## Schizosaccharomyces pombe Uncharacterized protein C4F10.09c (SPAC4F10.09c)

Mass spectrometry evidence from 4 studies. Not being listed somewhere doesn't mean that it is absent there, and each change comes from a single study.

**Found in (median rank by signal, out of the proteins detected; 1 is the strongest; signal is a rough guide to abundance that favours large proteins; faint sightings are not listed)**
cultured cells | #970 of 2400 (3 studies, 790 to 1000)

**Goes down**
Schizosaccharomyces pombe whole-cell lysates | phosphate-free medium for 4 h vs before starvation | 1.4x
Schizosaccharomyces pombe whole-cell lysates | phosphate-free medium for 8 h vs before starvation | 1.7x
Schizosaccharomyces pombe whole-cell lysates | phosphate-free medium for 12 h vs before starvation | 1.7x
Schizosaccharomyces pombe whole-cell lysates | phosphate-free medium for 24 h vs before starvation | 1.6x